Title: Proteins of cells from knee synovial fluid of mice with antibody-induced arthritis (1 to 285 of 3144)

Cells were pelleted from synovial fluid collected from both knee joints of mice with collagen antibody-induced arthritis, an acute inflammatory model driven by injected anti-cartilage antibodies, and lysed in RIPA buffer. The mice were either treated with the recombinant anti-type-II-collagen antibody R69-4 or left untreated, and both are considered together.

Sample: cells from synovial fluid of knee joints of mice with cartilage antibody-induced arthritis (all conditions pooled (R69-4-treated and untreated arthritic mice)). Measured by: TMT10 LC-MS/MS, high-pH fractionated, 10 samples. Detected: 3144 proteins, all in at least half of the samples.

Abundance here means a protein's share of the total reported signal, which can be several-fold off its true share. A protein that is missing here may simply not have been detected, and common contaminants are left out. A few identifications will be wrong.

Gene	Share (ppm)
Alb	16000
Myh9	12000
Fn1	11000
C3	9500
Flna	8900
Actb	8700
S100a9	8200
Ltf	7600
Hbb-bs	7100
Tf	7100
Fgb	6700
Tln1	6700
Pzp	5400
Anxa1	5300
Tkt	5100
Lcp1	4900
Pkm	4900
Hist1h2bp/H2bc3/H2bc7/…	4800
Mpo	4600
Hp	4600
Chil3	4600
Msn	4600
Pygl	4400
Apob	4300
Ngp	4200
Fgg	4200
Plec	4100
Vim	4100
Fga	4100
Iqgap1	4000
Mug1	3900
Gpi	3800
Actn1	3800
Apoa1	3800
Hspa8	3700
Vcl	3700
Lta4h	3600
Hpx	3500
Cltc	3400
Gapdh	3300
H4c1	3300
Itgb2	3300
Eef2	3200
Itgam	3100
Plg	3100
Sptan1	3000
Pgk1	3000
Eef1a1	3000
Coro1a	2900
Cap1	2800
Ahnak	2800
Pgd	2700
Itih4	2700
Pfn1	2700
Eno1	2700
Cd177	2700
Serpina1d	2600
H1-3	2600
Dync1h1	2600
Aldoa	2500
G6pdx	2500
Actr3	2500
Mmp9	2500
C4b/C4a	2400
P4hb	2400
Cfh	2300
Hsp90aa1	2300
Sptbn1	2300
Serpina3k	2300
Anxa2	2300
Ldha	2300
Lmnb1	2300
Calr	2200
Myo1f	2200
Hba	2200
Ywhaz	2200
Gc	2100
Serpina3n	2100
Ptprc	2000
S100a11	2000
Gsn	2000
Ncl	2000
Hmgb2	2000
Tubb5	1900
Hspa5	1900
Pdia3	1900
Uba1	1900
Wdr1	1900
S100a8	1900
Cfl1	1900
Vcp	1800
Gda	1800
Taldo1	1800
Arhgdib	1800
Tpm3	1800
Ptpn6	1800
Arpc2	1700
Kng1	1700
Prg4	1700
Ppia	1700
Hsp90b1	1700
Hnrnpu	1700
Cybb	1700
Pgam1	1700
Txn	1700
Gnai2	1600
Capzb	1600
Hk3	1600
Ncf2	1600
Anxa5	1600
Tagln2	1600
Anxa3	1500
Tuba1b	1500
C5	1500
Thbs1	1500
Gdi2	1500
H3c2	1500
Actn4	1500
Gstm1	1500
Ces1c	1500
Spta1	1500
Itih1	1400
Xdh	1400
Hnrnpa2b1	1400
Hsp90ab1	1400
Lyz2	1400
Hspa4	1400
F13a1	1400
Prdx5	1400
H2ax	1400
Ncf1	1300
Cpne3	1300
Mdh2	1300
Sun2	1300
Psap	1300
Hmgn2	1300
Idh1	1300
Actr2	1300
Lbr	1300
Serpina1e	1300
Calm3/Calm2/Calm1/…	1300
Cp	1300
Tpi1	1300
Capn1	1300
Dstn	1300
Myl6	1300
Aldh2	1300
Ywhae	1200
Samhd1	1200
Prdx6	1200
Hnrnpm	1200
Anxa6	1200
H1-5	1200
Fermt3	1200
Atp5f1a	1200
Rrbp1	1200
Stip1	1200
Serpinb1a	1200
Arpc1b	1200
Padi4	1200
Ighm	1100
Slc25a5	1100
Lcn2	1100
Plbd1	1100
Plcg2	1100
Ezr	1100
Dock2	1100
Itih3	1100
Cct8	1100
Igkc	1100
Apoe	1100
Itih2	1100
Diaph1	1100
Itgb2l	1100
Vtn	1100
Apoa4	1100
Pdcd6ip	1100
Apoh	1100
Hnrnpd	1100
Fmnl1	1000
Serpinc1	1000
Hnrnpa3	1000
Atp5f1b	1000
F2	1000
Npepps	1000
Eif4a1	1000
Lasp1	1000
Atp6v1a	1000
Sptb	1000
Gsr	1000
Vdac1	1000
Cdc42	1000
Rnh1	1000
Canx	1000
Myl12b/Myl9	990
Il16	990
Ppp2r1a	960
Rnpep	960
Anxa11	960
Eef1g	960
Serpina1c	960
Adss1	960
Clu	960
Arg1	950
Niban1	950
Chi3l1	950
Ctsb	940
Lmna	940
Uggt1	930
Cfb	930
Camp	930
Lrrfip1	930
Dars1	920
Cct4	920
Hnrnpl	920
Tcp1	920
Rab1b	920
Prkcd	910
Ddx5	910
Gpx1	910
Ncf4	910
Hexb	900
Copa	900
Hspd1	900
Glud1	900
Rhoa/Rhoc	900
Apoa2	900
Kpnb1	880
Hcls1	880
Arpc5	880
Cotl1	880
Elane	870
Apobr	870
Pnp	870
Ostf1	870
Hnrnpk	870
Pdia4	870
Clic1	860
Alox5	860
Anp32a	860
Ctsd	850
Rpn1	850
Rab7a	850
Nme2	850
Esyt1	840
Dnm2	840
Pa2g4	840
Got2	840
Arhgap45	840
Ttr	840
Adpgk	830
Cnn2	830
Vasp	820
Snd1	820
Rpl7	810
Cct2	800
Capg	800
Slc4a1	800
Psma1	790
Cyrib	790
Pram1	790
Dhx9	790
Ahsg	780
Arpc3	780
Inpp5d	780
Lsp1	780
Flot2	770
Mdh1	770
Ap2b1	770
Vdac2	770
Gmfg	770
Twf2	760
Vav1	760
Rps27a	760
Inhca	750
Rab11b/Rab11a	750
Arf1/Arf3	740
Cct7	740
Ctsg	740
Ca2	740
Hprt1	740
Gnb2	740
Dbnl	740
Hmgb1	740
Rps2	730

Neutrophil markers are prominent: S100-A9, myeloperoxidase, lactotransferrin, neutrophilic granule protein and the integrin pair CD11b/CD18 (Itgam, Itgb2), consistent with the neutrophil influx of acute arthritis. Plasma proteins such as albumin, C3, fibrinogens and transferrin remain high because the cell pellet carries over fluid, and beta-globin indicates some red blood cells.